**Arabidopsis thaliana Probable galacturonosyltransferase 3 (GAUT3) [Q0WQD2]**

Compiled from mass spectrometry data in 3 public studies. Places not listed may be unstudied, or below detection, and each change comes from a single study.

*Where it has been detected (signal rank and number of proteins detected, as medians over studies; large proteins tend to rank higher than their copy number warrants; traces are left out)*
- seedling: rank 3500 of 5800 (1 study)
- whole plant: rank 5700 of 8400 (2 studies, 4200 to 7200)

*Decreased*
- Arabidopsis thaliana plants | nitrogen starvation vs control with nitrogen, in atg5 knockout | 3x (n=4)
- Arabidopsis thaliana plants | nitrogen starvation vs control with nitrogen, in atg7 knockout | 1.8x (n=4)